# RNA-binding protein 6 (RBM6), Homo sapiens (entries 1 to 258 of 517)

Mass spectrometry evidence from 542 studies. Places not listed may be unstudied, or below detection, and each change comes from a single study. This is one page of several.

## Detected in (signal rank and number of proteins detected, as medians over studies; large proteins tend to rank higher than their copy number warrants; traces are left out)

* iPSC-derived neural cells [no. 700 of 8300 (1 study)]
* 1321N1 cells [no. 880 of 11000 (1 study)]
* K029A cells [no. 700 of 6600 (1 study)]
* embryoid bodies [no. 780 of 7200 (1 study)]
* JJN-3 cells [no. 900 of 8400 (1 study)]
* KBM-7 cells [no. 950 of 7500 (1 study)]
* OCI-Ly1 cells [no. 990 of 7900 (1 study)]
* NALM-6 cells [no. 1000 of 8100 (1 study)]
* MEL202 R625G-DEG cells [no. 1000 of 7900 (1 study)]
* MDA-MB-231-LM2 cells [no. 950 of 5600 (1 study)]
* RC-K8 cells [no. 1100 of 7800 (1 study)]
* NCI-H929 cells [no. 1200 of 8500 (1 study)]
* NCI-H1568 cells [no. 1100 of 7200 (1 study)]
* N/TERT-1 keratinocytes [no. 1200 of 6900 (1 study)]
* lymphoma cell lines [no. 1400 of 9100 (1 study)]
* 1BR3-hTERT cells [no. 1200 of 7400 (1 study)]
* fibroblasts (Homo sapiens with Murine respirovirus) [no. 1200 of 7300 (1 study)]
* LNCaP AI cells [no. 1200 of 6700 (1 study)]
* Huh7 cells (Homo sapiens with SARS coronavirus) [no. 1200 of 6500 (1 study)]
* T-ALL cells [no. 1500 of 7500 (1 study)]
* T2 cells [no. 1200 of 4700 (1 study)]
* HT-1080 cells [no. 1600 of 8500 (2 studies, 1200 to 1900)]
* LM2 cells [no. 1600 of 7400 (1 study)]
* TIG-3 cells [no. 1500 of 6700 (1 study)]
* skin tumor [no. 1500 of 6500 (1 study)]
* colorectal cancer organoids [no. 1600 of 6200 (1 study)]
* D283 Med cells [no. 1900 of 9600 (1 study)]
* giant cell tumor of bone cells [no. 1700 of 7000 (1 study)]
* MAST109 cells [no. 1900 of 8700 (1 study)]
* iPSC-derived neuronal cells [no. 1800 of 7600 (1 study)]
* SK-MEL-28 cells [no. 2100 of 11000 (1 study)]
* Mast97 cells [no. 1900 of 8700 (1 study)]
* A549 cells (Homo sapiens with Simian adenovirus Y25 with Severe acute respiratory syndrome coronavirus 2) [no. 1700 of 6400 (1 study)]
* foreskin fibroblasts [no. 1800 of 7200 (1 study)]
* Kasumi-1 cells [no. 1500 of 5000 (2 studies, 930 to 2100)]
* SUM159PT cells [no. 1700 of 6400 (3 studies, 1500 to 3200)]
* fibroblasts (Homo sapiens with Human betaherpesvirus 5) [no. 1800 of 6900 (1 study)]
* Huh7 cells (Homo sapiens with MERS coronavirus) [no. 1800 of 6900 (1 study)]
* embryonic stem cells [no. 1900 of 7200 (5 studies, 910 to 4400)]
* T-REx-293 cells [no. 2100 of 8900 (1 study)]
* BT-20 cells [no. 2000 of 8100 (1 study)]
* CHME3 cells [no. 1400 of 3800 (1 study)]
* peripheral blood mononuclear cells [no. 1800 of 6100 (4 studies, 1300 to 4600)]
* KM12L4a cells [no. 1700 of 5600 (1 study)]
* DAOY cells [no. 1900 of 7000 (1 study)]
* trophectoderm-like cells [no. 2200 of 8600 (1 study)]
* kidney tubular epithelial cells [no. 2300 of 9200 (1 study)]
* Huh7 cells (Homo sapiens with Severe acute respiratory syndrome coronavirus 2) [no. 2100 of 7600 (1 study)]
* HL-60 cells [no. 1800 of 5700 (3 studies, 1800 to 3000)]
* SKM-1 cells [no. 1900 of 6000 (1 study)]
* cultured breast cell line [no. 2000 of 6900 (1 study)]
* SCC13 cells [no. 1600 of 4400 (1 study)]
* ARPE-19 cells [no. 2200 of 8300 (1 study)]
* KCNR cells [no. 2300 of 8700 (1 study)]
* KYSE-270 cells [no. 2200 of 8300 (1 study)]
* HD-MB03 cells [no. 1600 of 4300 (2 studies, 720 to 2500)]
* PSN1 cells [no. 2300 of 8900 (1 study)]
* HEL92.1.7 cells [no. 1900 of 5800 (1 study)]
* MM6 cells [no. 1900 of 5900 (1 study)]
* cardiac organoids [no. 2000 of 6600 (1 study)]
* TEX cells [no. 2100 of 6800 (1 study)]
* Hep3B2.1-7 cells [no. 2000 of 6600 (1 study)]
* OV231 cells [no. 2100 of 7200 (1 study)]
* hESC-derived organoids [no. 2200 of 7200 (1 study)]
* PL-21 cells [no. 1900 of 5700 (1 study)]
* pancreatic neuroendocrine neoplasm [no. 2100 of 7000 (1 study)]
* PLB-985 cells [no. 2000 of 5900 (1 study)]
* EOL-1 cells [no. 2000 of 5900 (1 study)]
* iPSC-derived retinal pigment epithelium [no. 2300 of 7600 (1 study)]
* MOLT-4 cells [no. 2000 of 5600 (2 studies, 1200 to 2700)]
* UT-7 cells [no. 2000 of 5900 (1 study)]
* 293T cells [no. 2300 of 7600 (1 study)]
* choroid plexus organoids [no. 2100 of 6300 (1 study)]
* SIG-M5 cells [no. 2000 of 5800 (1 study)]
* 293T cells (Homo sapiens with Severe acute respiratory syndrome coronavirus 2) [no. 2300 of 7600 (1 study)]
* bone marrow plasma cells [no. 1800 of 4400 (2 studies, 1600 to 2000)]
* acute myeloid leukemia cells [no. 1800 of 4300 (1 study)]
* RS4;11 cells [no. 2100 of 5800 (1 study)]
* SET-2 cells [no. 2100 of 5900 (1 study)]
* U1 cells (Homo sapiens with Human immunodeficiency virus 1) [no. 2200 of 6400 (1 study)]
* ME-1 cells [no. 2100 of 5800 (1 study)]
* OCI-AML5 cells [no. 2100 of 5900 (1 study)]
* Caco-2 cells [no. 2300 of 7100 (2 studies, 1800 to 2800)]
* WM239A cells [no. 2400 of 7200 (1 study)]
* osteosarcoma cells [no. 2400 of 7100 (1 study)]
* Mono-Mac-6 cells [no. 2200 of 6000 (1 study)]
* OVCAR-8 cells [no. 2300 of 6300 (2 studies, 1000 to 3500)]
* induced pluripotent stem cells [no. 2500 of 7700 (14 studies, middle half 1700 to 3200)]
* HMC3 cells [no. 2600 of 8100 (2 studies, 740 to 4400)]
* NB4 cells [no. 2200 of 6000 (1 study)]
* KM12 cells [no. 2100 of 5500 (2 studies, 1900 to 2400)]
* bone marrow mesenchymal stem cells [no. 2500 of 7100 (1 study)]
* SH-SY5Y cells [no. 2500 of 7500 (11 studies, middle half 1500 to 3500)]
* mesenchymal stem cells [no. 2400 of 6900 (2 studies, 1700 to 3100)]
* Hs 578T cells [no. 2200 of 5600 (2 studies, 860 to 3600)]
* KG-1a cells [no. 2300 of 6000 (1 study)]
* cancer cell lines [no. 2500 of 6900 (2 studies, 990 to 4000)]
* iPSC-derived neurons [no. 2700 of 8100 (3 studies, 1700 to 3600)]
* SeAx cells [no. 1800 of 3500 (1 study)]
* SD-1 cells [no. 2300 of 5700 (1 study)]
* MOLM-13 cells [no. 2300 of 5800 (3 studies, 1800 to 5200)]
* GSC456 glioblastoma stem cells [no. 2500 of 7000 (1 study)]
* neurons [no. 2300 of 5800 (1 study)]
* NCI-H292 cells [no. 2400 of 6000 (1 study)]
* U937 cells [no. 2300 of 5800 (5 studies, 1600 to 3000)]
* SNU-423 cells [no. 2500 of 6600 (1 study)]
* CD34+ hematopoietic stem/progenitor cells [no. 2600 of 7000 (1 study)]
* tumor pericytes [no. 2300 of 5600 (1 study)]
* stem cell-derived cerebral organoids [no. 2300 of 5600 (1 study)]
* fibroblasts [no. 2700 of 7300 (3 studies, 1300 to 2900)]
* JeKo-1 cells [no. 2300 of 5500 (1 study)]
* BT-549 cells [no. 2600 of 7000 (3 studies, 2000 to 3400)]
* SW1463 cells [no. 2900 of 8600 (1 study)]
* SK-MEL-147 cells [no. 2800 of 8000 (1 study)]
* A549 cells (Homo sapiens with Influenza A virus) [no. 2900 of 8800 (2 studies, 1400 to 4500)]
* luminal progenitor cells [no. 2400 of 5800 (1 study)]
* Merkel cell carcinoma xenograft tumor (Homo sapiens with Mus musculus) [no. 3300 of 11000 (1 study)]
* THP-1 cells [no. 2500 of 6100 (10 studies, middle half 2000 to 3300)]
* SU.86.86 cells [no. 2800 of 7900 (1 study)]
* LS180 cells [no. 3300 of 11000 (1 study)]
* A375 cells [no. 2600 of 6800 (7 studies, 580 to 3900)]
* double-positive cells [no. 2400 of 5800 (1 study)]
* pluripotent stem cell-derived neurons [no. 2000 of 4100 (1 study)]
* Flp-In T-REx 293 cells [no. 2900 of 8300 (1 study)]
* NB1 cells [no. 2900 of 8300 (2 studies, 920 to 5000)]
* OVCAR-3 cells [no. 3000 of 8700 (2 studies, 1900 to 4100)]
* MDA-MB-231 cells [no. 2500 of 6000 (18 studies, middle half 1200 to 3100)]
* HFFF-TERT fibroblasts (Homo sapiens with Human betaherpesvirus 5) [no. 2700 of 7000 (2 studies, 2700 to 2800)]
* iPSC-derived cardioids [no. 2200 of 4600 (1 study)]
* VL-17A cells [no. 2600 of 6100 (1 study)]
* OCI-AML2 cells [no. 2400 of 5200 (2 studies, 2000 to 2800)]
* osteoblasts [no. 2800 of 7100 (1 study)]
* MD55A3 cells [no. 2900 of 7700 (1 study)]
* iPSC-derived cardiac cells [no. 2800 of 6800 (1 study)]
* KG-1 cells [no. 2600 of 6000 (1 study)]
* HEK293 cells [no. 2800 of 7100 (27 studies, middle half 2000 to 3700)]
* HFFF-TERT fibroblasts (Homo sapiens with Vaccinia virus) [no. 2800 of 6900 (2 studies, 1900 to 3600)]
* urothelial cells (Homo sapiens with BK polyomavirus) [no. 2900 of 7500 (1 study)]
* Burkitt lymphoma tumor [no. 2300 of 4900 (1 study)]
* Ishikawa cells [no. 2800 of 6800 (1 study)]
* medulloblastoma tumor [no. 3100 of 8300 (1 study)]
* BLM cells [no. 3000 of 7700 (1 study)]
* HFFF-TERT fibroblasts [no. 2800 of 6900 (2 studies, 2000 to 3600)]
* HaCaT cells (Homo sapiens with Human alphaherpesvirus 1) [no. 2600 of 5800 (1 study)]
* cervical squamous cell carcinoma cells [no. 2700 of 6300 (1 study)]
* MIA PaCa-2 cells [no. 2800 of 6500 (4 studies, 1900 to 4000)]
* iPSC-derived myoblasts [no. 2600 of 5700 (1 study)]
* ML-2 cells [no. 2600 of 5800 (1 study)]
* renal proximal tubular epithelial cells (Homo sapiens with BK polyomavirus) [no. 3000 of 7500 (1 study)]
* renal proximal tubular epithelial cells [no. 3000 of 7500 (1 study)]
* neural progenitor cells [no. 2900 of 7300 (3 studies, 2100 to 3600)]
* skin [no. 2500 of 5200 (1 study)]
* glioma stem cells [no. 3200 of 8500 (2 studies, 2900 to 3600)]
* LS1034 cells [no. 3100 of 7900 (1 study)]
* NBL-S cells [no. 2200 of 3900 (1 study)]
* SF188 cells [no. 1800 of 2800 (1 study)]
* HPAC cells [no. 2800 of 6100 (1 study)]
* HAP1 cells [no. 3000 of 7100 (9 studies, middle half 2100 to 3300)]
* OCI-AML3 cells [no. 2500 of 5200 (2 studies, 2100 to 3000)]
* ChiPS4 cells [no. 2200 of 3900 (1 study)]
* SEM cells [no. 3200 of 8100 (1 study)]
* urothelial cells [no. 3100 of 7500 (1 study)]
* gastric cancer cell lines [no. 3100 of 7500 (1 study)]
* RKO cells [no. 3000 of 7100 (4 studies, 1100 to 3200)]
* T47D cells [no. 2700 of 5600 (3 studies, 2400 to 3500)]
* K562 cells [no. 3000 of 6900 (17 studies, middle half 2200 to 3300)]
* HaCaT cells [no. 3300 of 8400 (3 studies, 2700 to 5700)]
* Calu-3 cells (Homo sapiens with Severe acute respiratory syndrome coronavirus 2) [no. 3100 of 7400 (3 studies, 3000 to 4700)]
* mobilized peripheral blood CD34+ cells [no. 3300 of 8300 (1 study)]
* U2OS cells [no. 3000 of 7000 (10 studies, middle half 2000 to 4300)]
* A549-hACE2 cells (Homo sapiens with Severe acute respiratory syndrome coronavirus 2) [no. 3000 of 6700 (1 study)]
* HLE-B3 cells [no. 2500 of 4600 (1 study)]
* VCaP cells [no. 3100 of 7100 (1 study)]
* MM.1S cells [no. 3000 of 6800 (5 studies, 1200 to 3800)]
* HFFF-TERT fibroblasts (Homo sapiens with human cytomegalovirus) [no. 3100 of 7300 (1 study)]
* Ewing sarcoma cells [no. 3200 of 7300 (1 study)]
* HEL cells [no. 2700 of 5500 (1 study)]
* induced neurons [no. 3200 of 7600 (3 studies, 1400 to 4100)]
* LP-1 cells [no. 3400 of 8100 (1 study)]
* NCI-H1975 cells [no. 3300 of 7900 (1 study)]
* 22Rv1 cells [no. 2900 of 6000 (3 studies, 1100 to 3800)]
* skeletal muscle fibers [no. 2100 of 3200 (1 study)]
* interventricular septum [no. 2800 of 5400 (1 study)]
* HFFF2 cells (Homo sapiens with Human betaherpesvirus 5) [no. 3100 of 6800 (1 study)]
* A431 cells [no. 3400 of 8000 (2 studies, 2700 to 4000)]
* HEK293T cells [no. 3000 of 6300 (26 studies, middle half 2000 to 3300)]
* Jurkat cells [no. 3300 of 7500 (7 studies, 1400 to 4300)]
* H460 cells [no. 3000 of 6500 (1 study)]
* MDA-MB-468 cells [no. 3100 of 6700 (3 studies, 1600 to 4600)]
* midbrain organoids [no. 3000 of 6300 (1 study)]
* NIH:OVCAR-3 cells [no. 2700 of 4900 (1 study)]
* medulloblastoma [no. 3300 of 7700 (2 studies, 3000 to 3600)]
* valve interstitial cells [no. 3300 of 7600 (1 study)]
* leukemic stem/progenitor cells [no. 3400 of 7800 (1 study)]
* SK-MEL-2 cells [no. 3100 of 6600 (1 study)]
* HCT116 cells [no. 3100 of 6700 (17 studies, middle half 2500 to 3700)]
* glioblastoma cells [no. 3600 of 8700 (2 studies, 1900 to 5300)]
* A549-ACE2 cells (Homo sapiens with Severe acute respiratory syndrome coronavirus 2) [no. 2800 of 5200 (3 studies, 1600 to 3000)]
* neural stem cells [no. 3600 of 8400 (2 studies, 3300 to 3800)]
* SK-BR-3 cells [no. 2900 of 5700 (2 studies, 2200 to 3700)]
* A549-hACE2 cells [no. 3200 of 6700 (1 study)]
* umbilical vein endothelial cells [no. 3100 of 6500 (1 study)]
* BT-474 cells [no. 3000 of 5800 (4 studies, 1800 to 5600)]
* astrocytes (Homo sapiens with Human immunodeficiency virus 1 with Severe acute respiratory syndrome coronavirus 2) [no. 2900 of 5600 (1 study)]
* RPMI-8226 cells [no. 3100 of 6200 (2 studies, 2000 to 4200)]
* AML cells [no. 3100 of 6300 (2 studies, 2600 to 3600)]
* OPM-2 cells [no. 3500 of 8100 (1 study)]
* UM-UC-3 cells [no. 2800 of 5200 (1 study)]
* cerebral organoids [no. 3400 of 7200 (4 studies, 2100 to 3700)]
* A549-ACE2 cells [no. 2900 of 5100 (3 studies, 1700 to 3000)]
* hTERT RPE-1 cells [no. 3500 of 7800 (2 studies, 2000 to 5000)]
* A1847 cells [no. 2700 of 4400 (1 study)]
* Caco-2 cells (Homo sapiens with Severe acute respiratory syndrome coronavirus 2) [no. 2900 of 5200 (3 studies, 2800 to 3400)]
* TT cells [no. 3600 of 8100 (1 study)]
* prostate cancer cells [no. 4000 of 9600 (1 study)]
* BE(2)-C cells [no. 3500 of 7400 (1 study)]
* iPSC-derived endothelial cells [no. 3300 of 6700 (1 study)]
* U-87 MG cells [no. 3500 of 7400 (1 study)]
* MCF7 cells [no. 3300 of 6700 (14 studies, middle half 3000 to 4000)]
* MelJuSo cells [no. 3300 of 6700 (1 study)]
* dermal microvascular endothelial cells [no. 3300 of 6500 (1 study)]
* liver spheroids [no. 3200 of 5900 (1 study)]
* Panc 10.05 cells [no. 3000 of 5500 (1 study)]
* BeWo b30 cells [no. 2600 of 4000 (1 study)]
* CD4+ T cells [no. 3600 of 7700 (2 studies, 2400 to 4900)]
* memory T cells [no. 3100 of 5500 (1 study)]
* HepG2 cells [no. 3600 of 7700 (13 studies, middle half 2900 to 4100)]
* lung [no. 4100 of 9800 (2 studies, 3400 to 4800)]
* GAMG cells [no. 3500 of 7000 (2 studies, 3200 to 3700)]
* iPSC-derived microglia [no. 3400 of 6500 (1 study)]
* pancreatic cancer cells [no. 3500 of 7000 (2 studies, 2600 to 4400)]
* iPSC-derived dopaminergic neurons [no. 3900 of 8800 (1 study)]
* SW480 cells [no. 3600 of 7400 (6 studies, 1800 to 5200)]
* fibroblasts (Homo sapiens with human cytomegalovirus) [no. 3400 of 6600 (1 study)]
* astrocytes (Homo sapiens with Severe acute respiratory syndrome coronavirus 2) [no. 3100 of 5600 (1 study)]
* SW1990 cells [no. 3500 of 7000 (1 study)]
* THP-1 macrophages [no. 3000 of 5200 (4 studies, 2300 to 4200)]
* OV81.2 cells [no. 3600 of 7200 (1 study)]
* SNU-C5 cells (Homo sapiens with Escherichia coli) [no. 4000 of 9100 (1 study)]
* SNU-C5 cells [no. 3800 of 8000 (1 study)]
* naive pluripotent stem cells [no. 2800 of 4300 (1 study)]
* Flp-In 293 cells [no. 3700 of 7700 (1 study)]
* RCC4 cells [no. 3400 of 6300 (1 study)]
* KMS-34 cells [no. 2900 of 4700 (1 study)]
* SW620 cells [no. 3500 of 6800 (3 studies, 3000 to 4600)]
* HEK293T cells (Homo sapiens with Severe acute respiratory syndrome coronavirus 2) [no. 3100 of 5200 (1 study)]
* iPSC-derived cardiomyocytes [no. 3400 of 6500 (3 studies, 3100 to 3500)]
* NT2-D1 cells [no. 2900 of 4800 (1 study)]
* DLD-1 cells [no. 3700 of 7800 (4 studies, 1800 to 5700)]
* colorectal tumor [no. 4300 of 10000 (1 study)]
* astrocytes [no. 3200 of 5600 (1 study)]
* breast [no. 3300 of 5900 (1 study)]
* BJ-5ta cells [no. 3500 of 6400 (1 study)]
* Ewing sarcoma xenograft tumors (Homo sapiens with Mus musculus) [no. 3200 of 5600 (1 study)]
* AsPC-1 cells [no. 3500 of 6700 (1 study)]
* brain microvascular endothelial cells [no. 3200 of 5300 (3 studies, 2900 to 3700)]
* CD4+CCR6+ T cells [no. 3100 of 5000 (1 study)]
* SK-N-BE(2) cells (Homo sapiens with Human alphaherpesvirus 3) [no. 3200 of 5600 (1 study)]